## NIPSNAP2 (Nipsnap homolog 2) in Canis lupus

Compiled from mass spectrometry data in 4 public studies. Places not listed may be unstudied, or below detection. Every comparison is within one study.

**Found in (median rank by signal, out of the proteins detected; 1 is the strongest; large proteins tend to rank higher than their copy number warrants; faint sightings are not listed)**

mammary tumor: no. 470 of 2000 (1 study)
endothelial colony-forming cells: no. 1900 of 7200 (1 study)
MDCK cells (Canis lupus familiaris with Influenza A virus): no. 830 of 1300 (1 study)
SI-6 cells (Canis lupus familiaris with Influenza A virus): no. 890 of 1300 (1 study)

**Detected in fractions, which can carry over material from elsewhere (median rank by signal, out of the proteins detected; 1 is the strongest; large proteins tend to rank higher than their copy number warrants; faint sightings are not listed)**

cecum, mucus: no. 560 of 2700 (1 study)
distal colon, mucus: no. 740 of 3600 (1 study)
proximal colon, mucus: no. 750 of 3200 (1 study)
ileum, mucus: no. 780 of 3100 (1 study)